## Phosphatidylcholine species in mouse NIH-3T3 fibroblasts under cytotoxic stress, serum deprivation and ACC inhibition

Mouse NIH-3T3 fibroblasts were treated with vehicle or with the acetyl-CoA carboxylase inhibitor TOFA, alone or combined with cytotoxic stressors (staurosporine, cycloheximide, etoposide, thapsigargin, valinomycin, myrtucommulone), tumour necrosis factor α or serum withdrawal. Acetyl-CoA carboxylase makes malonyl-CoA, the committed step of de novo fatty acid synthesis, so blocking it limits the supply of newly made saturated and monounsaturated fatty acids. Phosphatidylcholine molecular species were then measured by targeted lipidomics to follow how polyunsaturated fatty acids are distributed in membrane phospholipids.

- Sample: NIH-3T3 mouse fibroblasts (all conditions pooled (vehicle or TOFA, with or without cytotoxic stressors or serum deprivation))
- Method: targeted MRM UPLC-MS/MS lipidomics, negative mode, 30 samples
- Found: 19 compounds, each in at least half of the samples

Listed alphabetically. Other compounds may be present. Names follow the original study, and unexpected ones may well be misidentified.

- PC 16:0/16:0
- PC 16:0_16:1
- PC 16:0_18:1
- PC 16:0_20:3
- PC 16:0_20:4
- PC 16:0_22:5
- PC 16:0_22:6
- PC 16:1_18:1
- PC 18:0_18:1
- PC 18:0_20:3
- PC 18:0_20:4
- PC 18:0_22:5
- PC 18:0_22:6
- PC 18:1/18:1
- PC 18:1_18:2
- PC 18:1_20:3
- PC 18:1_20:4
- PC 18:1_22:5
- PC 18:1_22:6

The panel is a predefined set of phosphatidylcholines that pair a palmitoyl, stearoyl, palmitoleoyl or oleoyl chain with a saturated, monounsaturated or polyunsaturated partner, including dihomo-γ-linolenate (20:3), arachidonate (20:4), docosapentaenoate (22:5) and docosahexaenoate (22:6).